## Hemi-BMP 18:1_18:1_18:1

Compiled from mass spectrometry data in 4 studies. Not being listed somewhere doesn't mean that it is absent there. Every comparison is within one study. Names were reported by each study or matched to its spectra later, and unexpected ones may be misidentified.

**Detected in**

  iPSC-derived microglia (Homo sapiens) — 2 studies
  HEK293 cells (Homo sapiens) — 1 study
  brain (Mus musculus) — 1 study
  cortex (Mus musculus) — 1 study

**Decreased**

  human iPSC-derived microglia-like cells (iMG); GBA1 knockout vs wild type: 3.6× (n=3)
  human iPSC-derived microglia-like cells (iMG); GBA1 E326K variant vs wild type: 4.1× (n=3)